DG O-37:1

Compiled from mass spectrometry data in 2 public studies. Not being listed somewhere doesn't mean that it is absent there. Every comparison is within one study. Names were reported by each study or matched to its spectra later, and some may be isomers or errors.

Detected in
- skeletal muscle (Danio rerio)  1 study
- frontal cortex (Homo sapiens)  1 study

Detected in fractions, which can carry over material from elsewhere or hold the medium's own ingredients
- frontal cortex, extracellular vesicles (Homo sapiens)  1 study